# Drosophila melanogaster Dmel\CG13457 – Uncharacterized protein, isoform B

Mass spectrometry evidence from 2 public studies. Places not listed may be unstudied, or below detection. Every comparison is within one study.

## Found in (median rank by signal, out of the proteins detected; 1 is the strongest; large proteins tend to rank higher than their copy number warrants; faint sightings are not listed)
  larva  no. 330 of 5000 (1 study)
  prepupa  no. 680 of 6900 (1 study)

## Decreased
  fat body of third instar Drosophila melanogaster larvae | POLγ exonuclease-deficient mtDNA mutator vs tamas wild-type control | 2.2-fold (n=4)